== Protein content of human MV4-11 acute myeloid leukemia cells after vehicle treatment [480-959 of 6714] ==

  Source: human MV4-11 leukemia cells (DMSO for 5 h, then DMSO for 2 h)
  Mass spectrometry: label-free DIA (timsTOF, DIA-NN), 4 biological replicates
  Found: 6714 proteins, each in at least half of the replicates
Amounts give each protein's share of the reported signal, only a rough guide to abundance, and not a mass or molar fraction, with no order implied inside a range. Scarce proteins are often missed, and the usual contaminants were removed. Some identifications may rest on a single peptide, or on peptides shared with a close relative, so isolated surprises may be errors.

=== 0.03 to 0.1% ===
  ACADM (Medium-chain specific acyl-CoA dehydrogenase, mitochondrial)
  ACOT7 (Cytosolic acyl coenzyme A thioester hydrolase)
  ACP1 (Low molecular weight phosphotyrosine protein phosphatase)
  ADSS2 (Adenylosuccinate synthetase isozyme 2)
  AIMP2 (Aminoacyl tRNA synthase complex-interacting multifunctional protein 2)
  AP2A1 (AP-2 complex subunit alpha-1)
  AP2B1 (AP-2 complex subunit beta)
  AP2S1 (AP-2 complex subunit sigma)
  APEX1 (DNA repair nuclease/redox regulator APEX1)
  API5 (Apoptosis inhibitor 5)
  ARCN1 (Coatomer subunit delta)
  ARL8B (ADP-ribosylation factor-like protein 8B)
  ATAD3A (ATPase family AAA domain-containing protein 3A)
  ATP1B3 (Sodium/potassium-transporting ATPase subunit beta-3)
  ATP5F1C (ATP synthase F(1) complex subunit gamma, mitochondrial)
  ATP5MK (ATP synthase F(0) complex subunit k, mitochondrial)
  ATP6V1C1 (V-type proton ATPase subunit C 1)
  BCS1L (Mitochondrial chaperone BCS1)
  BID (BH3-interacting domain death agonist)
  BLMH (Bleomycin hydrolase)
  BOLA2 (BolA-like protein 2)
  BSG (Basigin)
  BUB3 (Mitotic checkpoint protein BUB3)
  CAB39 (Calcium-binding protein 39)
  CAPN1 (Calpain-1 catalytic subunit)
  CCAR2 (Cell cycle and apoptosis regulator protein 2)
  CD44 (CD44 antigen)
  CDC42 (Cell division control protein 42 homolog)
  CHD4 (Chromodomain-helicase-DNA-binding protein 4)
  COPB2 (Coatomer subunit beta')
  COPG2 (Coatomer subunit gamma-2)
  CPSF6 (Cleavage and polyadenylation specificity factor subunit 6)
  CSK (Tyrosine-protein kinase CSK)
  CST3 (Cystatin-C)
  CSTB (Cystatin-B)
  CYC1 (Cytochrome c1, heme protein, mitochondrial)
  DDX5 (Probable ATP-dependent RNA helicase DDX5)
  DECR1 (2,4-dienoyl-CoA reductase [(3E)-enoyl-CoA-producing], mitochondrial)
  DERL1 (Derlin-1)
  ECHS1 (Enoyl-CoA hydratase, mitochondrial)
  EIF3F (Eukaryotic translation initiation factor 3 subunit F)
  EIF4A3 (Eukaryotic initiation factor 4A-III)
  EIF4G1 (Eukaryotic translation initiation factor 4 gamma 1)
  ETFB (Electron transfer flavoprotein subunit beta)
  FEN1 (Flap endonuclease 1)
  FH (Fumarate hydratase, mitochondrial)
  FKBP3 (Peptidyl-prolyl cis-trans isomerase FKBP3)
  G3BP1 (Ras GTPase-activating protein-binding protein 1)
  GART (Trifunctional purine biosynthetic protein adenosine-3)
  GGH (Gamma-glutamyl hydrolase)
  HLA-B (HLA class I histocompatibility antigen, B alpha chain)
  HNRNPF (Heterogeneous nuclear ribonucleoprotein F)
  HNRNPH3 (Heterogeneous nuclear ribonucleoprotein H3)
  HNRNPR (Heterogeneous nuclear ribonucleoprotein R)
  HNRNPUL1 (Heterogeneous nuclear ribonucleoprotein U-like protein 1)
  HNRNPUL2 (Heterogeneous nuclear ribonucleoprotein U-like protein 2)
  HSD17B10 (3-hydroxyacyl-CoA dehydrogenase type-2)
  IMMT (MICOS complex subunit MIC60)
  ITM2C (Integral membrane protein 2C)
  KARS1 (Lysine--tRNA ligase)
  LARS1 (Leucine--tRNA ligase, cytoplasmic)
  LONP1 (Lon protease homolog, mitochondrial)
  LUC7L2 (Putative RNA-binding protein Luc7-like 2)
  MAT2A (S-adenosylmethionine synthase isoform type-2)
  MCM4 (DNA replication licensing factor MCM4)
  MCM7 (DNA replication licensing factor MCM7)
  MT-ATP6 (ATP synthase F(0) complex subunit a)
  MYADM (Myeloid-associated differentiation marker)
  MYO1F (Unconventional myosin-If)
  NAPRT (Nicotinate phosphoribosyltransferase)
  NCF4 (Neutrophil cytosol factor 4)
  NDUFV2 (NADH dehydrogenase [ubiquinone] flavoprotein 2, mitochondrial)
  NSF (Vesicle-fusing ATPase)
  NUDC (Nuclear migration protein nudC)
  NUDT21 (Cleavage and polyadenylation specificity factor subunit 5)
  PAICS (Bifunctional phosphoribosylaminoimidazole carboxylase/phosphoribosylaminoimidazole succinocarboxamide synthetase)
  PCYT2 (Ethanolamine-phosphate cytidylyltransferase)
  PDIA4 (Protein disulfide-isomerase A4)
  PFDN2 (Prefoldin subunit 2)
  PFKL (ATP-dependent 6-phosphofructokinase, liver type)
  PLD4 (5'-3' exonuclease PLD4)
  PLIN3 (Perilipin-3)
  PPP1R7 (Protein phosphatase 1 regulatory subunit 7)
  PRPF8 (Pre-mRNA-processing-splicing factor 8)
  PRTN3 (Myeloblastin)
  PSMA1 (Proteasome subunit alpha type-1)
  PSMA3 (Proteasome subunit alpha type-3)
  PSMA5 (Proteasome subunit alpha type-5)
  PSMB1 (Proteasome subunit beta type-1)
  PSMB4 (Proteasome subunit beta type-4)
  PSMC2 (26S proteasome regulatory subunit 7)
  PSMD1 (26S proteasome non-ATPase regulatory subunit 1)
  PSMD6 (26S proteasome non-ATPase regulatory subunit 6)
  PYGB (Glycogen phosphorylase, brain form)
  PYGL (Glycogen phosphorylase, liver form)
  RAB1B (Ras-related protein Rab-1B)
  RAB27A (Ras-related protein Rab-27A)
  RALY (RNA-binding protein Raly)
  RARS1 (Arginine--tRNA ligase, cytoplasmic)
  RBBP7 (Histone-binding protein RBBP7)
  RBM3 (RNA-binding protein 3)
  RNPEP (Aminopeptidase B)
  RPL19 (Large ribosomal subunit protein eL19)
  RPL32 (Large ribosomal subunit protein eL32)
  RPL38 (Large ribosomal subunit protein eL38)
  RPS5 (Small ribosomal subunit protein uS7)
  RSL1D1 (Ribosomal L1 domain-containing protein 1)
  SAFB (Scaffold attachment factor B1)
  SARNP (SAP domain-containing ribonucleoprotein)
  SCP2 (Sterol carrier protein 2)
  SDHB (Succinate dehydrogenase [ubiquinone] iron-sulfur subunit, mitochondrial)
  SEC22B (Vesicle-trafficking protein SEC22b)
  SEPTIN2 (Septin-2)
  SEPTIN9 (Septin-9)
  SF3B1 (Splicing factor 3B subunit 1)
  SGTA (Small glutamine-rich tetratricopeptide repeat-containing protein alpha)
  SHMT2 (Serine hydroxymethyltransferase, mitochondrial)
  SLC25A11 (Mitochondrial 2-oxoglutarate/malate carrier protein)
  SNRPA1 (U2 small nuclear ribonucleoprotein A')
  SNRPD1 (Small nuclear ribonucleoprotein Sm D1)
  SPI1 (Transcription factor PU.1)
  SSB (Lupus La protein)
  SUPT16H (FACT complex subunit SPT16)
  TIMM50 (Mitochondrial import inner membrane translocase subunit TIM50)
  TOP1 (DNA topoisomerase 1)
  TSPO (Translocator protein)
  TTLL12 (Tubulin--tyrosine ligase-like protein 12)
  TUBB6 (Tubulin beta-6 chain)
  TXNDC17 (Thioredoxin domain-containing protein 17)
  TXNDC5 (Thioredoxin domain-containing protein 5)
  UBE2M (NEDD8-conjugating enzyme Ubc12)
  UBE2V1 (Ubiquitin-conjugating enzyme E2 variant 1)
  UQCRC2 (Cytochrome b-c1 complex subunit 2, mitochondrial)
  VARS1 (Valine--tRNA ligase)
  VAT1 (Synaptic vesicle membrane protein VAT-1 homolog)
  VPS35 (Vacuolar protein sorting-associated protein 35)
  VPS4B (Vacuolar protein sorting-associated protein 4B)
  XPO1 (Exportin-1)
  YWHAH (14-3-3 protein eta)

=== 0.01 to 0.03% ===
  AARS1 (Alanine--tRNA ligase, cytoplasmic)
  ABCB10 (ATP-binding cassette sub-family B member 10, mitochondrial)
  ABCE1 (ATP-binding cassette sub-family E member 1)
  ABCF1 (ATP-binding cassette sub-family F member 1)
  ABHD10 (Palmitoyl-protein thioesterase ABHD10, mitochondrial)
  ACAT1 (Acetyl-CoA acetyltransferase, mitochondrial)
  ACTR1A (Alpha-centractin)
  ADH5 (Alcohol dehydrogenase class-3)
  ADISSP (Adipose-secreted signaling protein)
  AFG3L2 (Mitochondrial inner membrane m-AAA protease component AFG3L2)
  ALYREF (THO complex subunit 4)
  ANP32E (Acidic leucine-rich nuclear phosphoprotein 32 family member E)
  ANXA11 (Annexin A11)
  AP1B1 (AP-1 complex subunit beta-1)
  AP1M1 (AP-1 complex subunit mu-1)
  AP2M1 (AP-2 complex subunit mu)
  AP3B1 (AP-3 complex subunit beta-1)
  APMAP (Adipocyte plasma membrane-associated protein)
  ARHGAP45 (Rho GTPase-activating protein 45)
  ARPC5L (Actin-related protein 2/3 complex subunit 5-like protein)
  ASS1 (Argininosuccinate synthase)
  ATP2A2 (Sarcoplasmic/endoplasmic reticulum calcium ATPase 2)
  ATP5F1E/ATP5F1EP2 (ATP synthase F(1) complex subunit epsilon, mitochondrial)
  ATP5ME (ATP synthase F(0) complex subunit e, mitochondrial)
  ATP6V1A (V-type proton ATPase catalytic subunit A)
  ATP6V1B2 (V-type proton ATPase subunit B, brain isoform)
  BACC1 (BPTF-associated chromatin complex component 1)
  BANF1 (Barrier-to-autointegration factor)
  BCLAF1 (Bcl-2-associated transcription factor 1)
  BLVRB (Flavin reductase (NADPH))
  BZW1 (eIF5-mimic protein 2)
  BZW2 (eIF5-mimic protein 1)
  CAD (Multifunctional protein CAD)
  CAND1 (Cullin-associated NEDD8-dissociated protein 1)
  CAPNS1 (Calpain small subunit 1)
  CCDC124 (Coiled-coil domain-containing protein 124)
  CD33 (Myeloid cell surface antigen CD33)
  CDV3 (Protein CDV3 homolog)
  CELF2 (CUGBP Elav-like family member 2)
  CEPT1 (Choline/ethanolaminephosphotransferase 1)
  CFD (Complement factor D)
  CIRBP (Cold-inducible RNA-binding protein)
  CLNS1A (Methylosome subunit pICln)
  CNN2 (Calponin-2)
  CNPY2 (Protein canopy homolog 2)
  COPB1 (Coatomer subunit beta)
  COPG1 (Coatomer subunit gamma-1)
  COPS2 (COP9 signalosome complex subunit 2)
  COPZ1 (Coatomer subunit zeta-1)
  CORO1B (Coronin-1B)
  COTL1 (Coactosin-like protein)
  COX17 (Cytochrome c oxidase copper chaperone)
  COX6C (Cytochrome c oxidase subunit 6C)
  CPNE1 (Copine-1)
  CPNE3 (Copine-3)
  CRKL (Crk-like protein)
  CSRP1 (Cysteine and glycine-rich protein 1)
  CTBP1 (C-terminal-binding protein 1)
  CYB5B (Cytochrome b5 type B)
  CYP51A1 (Lanosterol 14-alpha demethylase)
  DAZAP1 (DAZ-associated protein 1)
  DBNL (Drebrin-like protein)
  DDB1 (DNA damage-binding protein 1)
  DDX1 (ATP-dependent RNA helicase DDX1)
  DDX18 (ATP-dependent RNA helicase DDX18)
  DDX46 (Probable ATP-dependent RNA helicase DDX46)
  DEK (Protein DEK)
  DHCR24 (Delta(24)-sterol reductase)
  DHX15 (ATP-dependent RNA helicase DHX15)
  DIAPH1 (Protein diaphanous homolog 1)
  DKC1 (H/ACA ribonucleoprotein complex subunit DKC1)
  DLST (Dihydrolipoyllysine-residue succinyltransferase component of 2-oxoglutarate dehydrogenase complex, mitochondrial)
  DNAJC8 (DnaJ homolog subfamily C member 8)
  DNMT1 (DNA (cytosine-5)-methyltransferase 1)
  DPP3 (Dipeptidyl peptidase 3)
  DPP7 (Dipeptidyl peptidase 2)
  DPYSL4 (Dihydropyrimidinase-related protein 4)
  DRG1 (Developmentally-regulated GTP-binding protein 1)
  DTYMK (Thymidylate kinase)
  DUSP3 (Dual specificity protein phosphatase 3)
  DYNC1H1 (Cytoplasmic dynein 1 heavy chain 1)
  EBP (3-beta-hydroxysteroid-Delta(8),Delta(7)-isomerase)
  ECI1 (Enoyl-CoA delta isomerase 1, mitochondrial)
  EFHD2 (EF-hand domain-containing protein D2)
  EFTUD2 (116 kDa U5 small nuclear ribonucleoprotein component)
  EIF2S1 (Eukaryotic translation initiation factor 2 subunit 1)
  EIF3D (Eukaryotic translation initiation factor 3 subunit D)
  EIF3E (Eukaryotic translation initiation factor 3 subunit E)
  EIF3I (Eukaryotic translation initiation factor 3 subunit I)
  EIF3L (Eukaryotic translation initiation factor 3 subunit L)
  EIF3M (Eukaryotic translation initiation factor 3 subunit M)
  EIF4E (Eukaryotic translation initiation factor 4E)
  EIF5 (Eukaryotic translation initiation factor 5)
  EIF5B (Eukaryotic translation initiation factor 5B)
  ELANE (Neutrophil elastase)
  ELOC (Elongin-C)
  ELP1 (Elongator complex protein 1)
  EPRS1 (Bifunctional glutamate/proline--tRNA ligase)
  ERP44 (Endoplasmic reticulum resident protein 44)
  ESD (S-formylglutathione hydrolase)
  ESYT1 (Extended synaptotagmin-1)
  EWSR1 (RNA-binding protein EWS)
  EZR (Ezrin)
  FAR1 (Fatty acyl-CoA reductase 1)
  FARSB (Phenylalanine--tRNA ligase beta subunit)
  FBXL12 (F-box/LRR-repeat protein 12)
  FDFT1 (Squalene synthase)
  FERMT3 (Fermitin family homolog 3)
  FKBP2 (Peptidyl-prolyl cis-trans isomerase FKBP2)
  FKBP4 (Peptidyl-prolyl cis-trans isomerase FKBP4)
  FUBP1 (Far upstream element-binding protein 1)
  FUBP3 (Far upstream element-binding protein 3)
  GAA (Lysosomal alpha-glucosidase)
  GARS1 (Glycine--tRNA ligase)
  GCDH (Glutaryl-CoA dehydrogenase, mitochondrial)
  GFUS (GDP-L-fucose synthase)
  GMPS (GMP synthase [glutamine-hydrolyzing])
  GNAI3 (Guanine nucleotide-binding protein G(i) subunit alpha-3)
  GOT2 (Aspartate aminotransferase, mitochondrial)
  GPX4 (Phospholipid hydroperoxide glutathione peroxidase GPX4)
  GRK2 (Beta-adrenergic receptor kinase 1)
  GRPEL1 (GrpE protein homolog 1, mitochondrial)
  H1-10 (Histone H1.10)
  HADH (Hydroxyacyl-coenzyme A dehydrogenase, mitochondrial)
  HARS1 (Histidine--tRNA ligase, cytoplasmic)
  HDGF (Hepatoma-derived growth factor)
  HDLBP (Vigilin)
  HEXA (Beta-hexosaminidase subunit alpha)
  HGH1 (Protein HGH1 homolog)
  HINT1 (Adenosine 5'-monophosphoramidase HINT1)
  HMGA1 (High mobility group protein HMG-I/HMG-Y)
  HMGB3 (High mobility group protein B3)
  HMGCS1 (Hydroxymethylglutaryl-CoA synthase, cytoplasmic)
  HNRNPA0 (Heterogeneous nuclear ribonucleoprotein A0)
  HNRNPDL (Heterogeneous nuclear ribonucleoprotein D-like)
  HPCAL1 (Hippocalcin-like protein 1)
  HPRT1 (Hypoxanthine-guanine phosphoribosyltransferase)
  HSD17B4 (Peroxisomal multifunctional enzyme type 2)
  HSPA4 (Heat shock 70 kDa protein 4)
  HVCN1 (Voltage-gated hydrogen channel 1)
  IDH1 (Isocitrate dehydrogenase [NADP] cytoplasmic)
  IER3IP1 (Immediate early response 3-interacting protein 1)
  IL16 (Pro-interleukin-16)
  IMPA1 (Inositol monophosphatase 1)
  IMPDH2 (Inosine-5'-monophosphate dehydrogenase 2)
  INTS1 (Integrator complex subunit 1)
  IPO4 (Importin-4)
  IPO5 (Importin-5)
  ITGB6 (Integrin beta-6)
  JPT1 (Jupiter microtubule associated homolog 1)
  KDSR (3-ketodihydrosphingosine reductase)
  KIF5B (Kinesin-1 heavy chain)
  LAMTOR1 (Ragulator complex protein LAMTOR1)
  LAMTOR5 (Ragulator complex protein LAMTOR5)
  LMAN2 (Vesicular integral-membrane protein VIP36)
  LMNB2 (Lamin-B2)
  LNPEP (Leucyl-cystinyl aminopeptidase)
  LRRC47 (Leucine-rich repeat-containing protein 47)
  LSM3 (U6 snRNA-associated Sm-like protein LSm3)
  LYPLA1 (Acyl-protein thioesterase 1)
  MAGOH/MAGOHB (Protein mago nashi homolog)
  MAPK1 (Mitogen-activated protein kinase 1)
  MCCC2 (Methylcrotonoyl-CoA carboxylase beta chain, mitochondrial)
  MCM2 (DNA replication licensing factor MCM2)
  MCM3 (DNA replication licensing factor MCM3)
  MCM6 (DNA replication licensing factor MCM6)
  MCTS1 (Malignant T-cell-amplified sequence 1)
  ME2 (NAD-dependent malic enzyme, mitochondrial)
  MICAL1 ([F-actin]-monooxygenase MICAL1)
  MOB1B/MOB1A (MOB kinase activator 1B)
  MPI (Mannose-6-phosphate isomerase)
  MTCH2 (Mitochondrial carrier homolog 2)
  MTDH (Protein LYRIC)
  NAA15 (N-alpha-acetyltransferase 15, NatA auxiliary subunit)
  NACA (Nascent polypeptide-associated complex subunit alpha, muscle-specific form)
  NANS (N-acetylneuraminate-9-phosphate synthase)
  NAP1L1 (Nucleosome assembly protein 1-like 1)
  NAP1L4 (Nucleosome assembly protein 1-like 4)
  NAPA (Alpha-soluble NSF attachment protein)
  NARS1 (Asparagine--tRNA ligase, cytoplasmic)
  NASP (Nuclear autoantigenic sperm protein)
  NDUFA11 (NADH dehydrogenase [ubiquinone] 1 alpha subcomplex subunit 11)
  NDUFA13 (NADH dehydrogenase [ubiquinone] 1 alpha subcomplex subunit 13)
  NDUFA4 (Cytochrome c oxidase subunit NDUFA4)
  NDUFB10 (NADH dehydrogenase [ubiquinone] 1 beta subcomplex subunit 10)
  NDUFB4 (NADH dehydrogenase [ubiquinone] 1 beta subcomplex subunit 4)
  NDUFS1 (NADH-ubiquinone oxidoreductase 75 kDa subunit, mitochondrial)
  NDUFS2 (NADH dehydrogenase [ubiquinone] iron-sulfur protein 2, mitochondrial)
  NIT2 (Omega-amidase NIT2)
  NMT1 (Glycylpeptide N-tetradecanoyltransferase 1)
  NNT (NAD(P) transhydrogenase, mitochondrial)
  NOP2 (28S rRNA (cytosine(4447)-C(5))-methyltransferase)
  NUDT5 (ADP-sugar pyrophosphatase)
  NUP210 (Nuclear pore membrane glycoprotein 210)
  OXSR1 (Serine/threonine-protein kinase OSR1)
  PABPC4 (Polyadenylate-binding protein 4)
  PABPN1 (Polyadenylate-binding protein 2)
  PCBD1 (Pterin-4-alpha-carbinolamine dehydratase)
  PDCD6 (Programmed cell death protein 6)
  PDCD6IP (Programmed cell death 6-interacting protein)
  PFAS (Phosphoribosylformylglycinamidine synthase)
  PFKP (ATP-dependent 6-phosphofructokinase, platelet type)
  PKN1 (Serine/threonine-protein kinase N1)
  PLCG2 (1-phosphatidylinositol 4,5-bisphosphate phosphodiesterase gamma-2)
  PLEC (Plectin)
  PPA2 (Inorganic pyrophosphatase 2, mitochondrial)
  PPIH (Peptidyl-prolyl cis-trans isomerase H)
  PPM1G (Protein phosphatase 1G)
  PPP3CA (Protein phosphatase 3 catalytic subunit alpha)
  PRKCD (Protein kinase C delta type)
  PRPF19 (Pre-mRNA-processing factor 19)
  PRPF31 (U4/U6 small nuclear ribonucleoprotein Prp31)
  PRPF40A (Pre-mRNA-processing factor 40 homolog A)
  PRPF6 (Pre-mRNA-processing factor 6)
  PSAT1 (Phosphoserine aminotransferase)
  PSMA7 (Proteasome subunit alpha type-7)
  PSMB3 (Proteasome subunit beta type-3)
  PSMB5 (Proteasome subunit beta type-5)
  PSMB7 (Proteasome subunit beta type-7)
  PSMC1 (26S proteasome regulatory subunit 4)
  PSMC3 (26S proteasome regulatory subunit 6A)
  PSMC5 (26S proteasome regulatory subunit 8)
  PSMC6 (26S proteasome regulatory subunit 10B)
  PSMD11 (26S proteasome non-ATPase regulatory subunit 11)
  PSMD12 (26S proteasome non-ATPase regulatory subunit 12)
  PSMD13 (26S proteasome non-ATPase regulatory subunit 13)
  PSMD14 (26S proteasome non-ATPase regulatory subunit 14)
  PSMD2 (26S proteasome non-ATPase regulatory subunit 2)
  PSMD3 (26S proteasome non-ATPase regulatory subunit 3)
  PSMD7 (26S proteasome non-ATPase regulatory subunit 7)
  PSMD8 (26S proteasome non-ATPase regulatory subunit 8)
  PTPRC (Receptor-type tyrosine-protein phosphatase C)
  PUF60 (Poly(U)-binding-splicing factor PUF60)
  PYCARD (Apoptosis-associated speck-like protein containing a CARD)
  QARS1 (Glutamine--tRNA ligase)
  RAB32 (Ras-related protein Rab-32)
  RAB8A (Ras-related protein Rab-8A)
  RAB8B (Ras-related protein Rab-8B)
  RAD23A (UV excision repair protein RAD23 homolog A)
  RAD23B (UV excision repair protein RAD23 homolog B)
  RALA (Ras-related protein Ral-A)
  RBM4 (RNA-binding protein 4)
  RCC1 (Regulator of chromosome condensation)
  RHOG (Rho-related GTP-binding protein RhoG)
  RNPS1 (RNA-binding protein with serine-rich domain 1)
  RPA1 (Replication protein A 70 kDa DNA-binding subunit)
  RPL30 (Large ribosomal subunit protein eL30)
  RPL39/RPL39P5 (Large ribosomal subunit protein eL39)
  RPS4Y1 (Small ribosomal subunit protein eS4, Y isoform 1)
  RRAGA (Ras-related GTP-binding protein A)
  RTCB (RNA-splicing ligase RtcB homolog)
  RTN4 (Reticulon-4)
  S100A11 (Protein S100-A11)
  S100A6 (Protein S100-A6)
  SACM1L (Phosphatidylinositol-3-phosphatase SAC1)
  SAE1 (SUMO-activating enzyme subunit 1)
  SARS1 (Serine--tRNA ligase, cytoplasmic)
  SATB1 (DNA-binding protein SATB1)
  SDHA (Succinate dehydrogenase [ubiquinone] flavoprotein subunit, mitochondrial)
  SEC11A (Signal peptidase complex catalytic subunit SEC11A)
  SEC13 (Protein SEC13 homolog)
  SEC23B (Protein transport protein Sec23B)
  SEC31A (Protein transport protein Sec31A)
  SEC61A1 (Protein transport protein Sec61 subunit alpha isoform 1)
  SEC61B (Protein transport protein Sec61 subunit beta)
  SEPTIN11 (Septin-11)
  SERPINB6 (Serpin B6)
  SF3A2 (Splicing factor 3A subunit 2)
  SH3KBP1 (SH3 domain-containing kinase-binding protein 1)
  SLC25A10 (Mitochondrial dicarboxylate carrier)
  SLC25A24 (Mitochondrial adenyl nucleotide antiporter SLC25A24)
  SLC2A1 (Solute carrier family 2, facilitated glucose transporter member 1)
  SLIRP (SRA stem-loop-interacting RNA-binding protein, mitochondrial)
  SMARCA5 (SWI/SNF-related matrix-associated actin-dependent regulator of chromatin subfamily A member 5)
  SMARCC1 (SWI/SNF complex subunit SMARCC1)
  SMC1A (Structural maintenance of chromosomes protein 1A)
  SNRNP200 (U5 small nuclear ribonucleoprotein 200 kDa helicase)
  SNRNP40 (U5 small nuclear ribonucleoprotein 40 kDa protein)
  SNRPA (U1 small nuclear ribonucleoprotein A)
  SNU13 (NHP2-like protein 1)
  SNX2 (Sorting nexin-2)
  SORD (Sorbitol dehydrogenase)
  SPCS2 (Signal peptidase complex subunit 2)
  SPCS3 (Signal peptidase complex subunit 3)
  SQOR (Sulfide:quinone oxidoreductase, mitochondrial)
  SRGN (Serglycin)
  SRP9 (Signal recognition particle 9 kDa protein)
  SSBP1 (Single-stranded DNA-binding protein, mitochondrial)
  SSR4 (Translocon-associated protein subunit delta)
  STAT1 (Signal transducer and activator of transcription 1-alpha/beta)
  STING1 (Stimulator of interferon genes protein)
  STOM (Stomatin)
  STOML2 (Stomatin-like protein 2, mitochondrial)
  STT3A (Dolichyl-diphosphooligosaccharide--protein glycosyltransferase subunit STT3A)
  STXBP2 (Syntaxin-binding protein 2)
  SUMO1 (Small ubiquitin-related modifier 1)
  TAOK3 (Serine/threonine-protein kinase TAO3)
  TARDBP (TAR DNA-binding protein 43)
  TBCA (Tubulin-specific chaperone A)
  TECR (Very-long-chain enoyl-CoA reductase)
  THRAP3 (Thyroid hormone receptor-associated protein 3)
  TIMM13 (Mitochondrial import inner membrane translocase subunit Tim13)
  TMA7 (Translation machinery-associated protein 7)
  TMEM33 (Transmembrane protein 33)
  TMEM43 (Transmembrane protein 43)
  TMEM97 (Sigma intracellular receptor 2)
  TNPO1 (Transportin-1)
  TOMM40 (Mitochondrial import receptor subunit TOM40 homolog)
  TOMM70 (Mitochondrial import receptor subunit TOM70)
  TOP2B (DNA topoisomerase 2-beta)
  TOR1AIP1 (Torsin-1A-interacting protein 1)
  TPD52L2 (Tumor protein D54)
  TPM4 (Tropomyosin alpha-4 chain)
  TPP1 (Tripeptidyl-peptidase 1)
  TPP2 (Tripeptidyl-peptidase 2)
  TPR (Nucleoprotein TPR)
  TPT1 (Translationally-controlled tumor protein)
  TRA2A (Transformer-2 protein homolog alpha)
  TRIM25 (E3 ubiquitin/ISG15 ligase TRIM25)
  TSFM (Elongation factor Ts, mitochondrial)
  TTC1 (Tetratricopeptide repeat protein 1)
  TXNRD1 (Thioredoxin reductase 1, cytoplasmic)
  TYMP (Thymidine phosphorylase)
  UBA2 (SUMO-activating enzyme subunit 2)
  UBE2D2 (Ubiquitin-conjugating enzyme E2 D2)
  UPF1 (Regulator of nonsense transcripts 1)
  UQCRC1 (Cytochrome b-c1 complex subunit 1, mitochondrial)
  UQCRFS1 (Cytochrome b-c1 complex subunit Rieske, mitochondrial)
  USP14 (Ubiquitin carboxyl-terminal hydrolase 14)
  USP5 (Ubiquitin carboxyl-terminal hydrolase 5)
  USP7 (Ubiquitin carboxyl-terminal hydrolase 7)
  VAPA (Vesicle-associated membrane protein-associated protein A)
  VASP (Vasodilator-stimulated phosphoprotein)
  VAV1 (Proto-oncogene vav)
  VBP1 (Prefoldin subunit 3)
  VMA21 (Vacuolar ATPase assembly integral membrane protein VMA21)
  VPS26A (Vacuolar protein sorting-associated protein 26A)
  WARS1 (Tryptophan--tRNA ligase, cytoplasmic)
  WNK1 (Serine/threonine-protein kinase WNK1)
  YWHAB (14-3-3 protein beta/alpha)
  ZYX (Zyxin)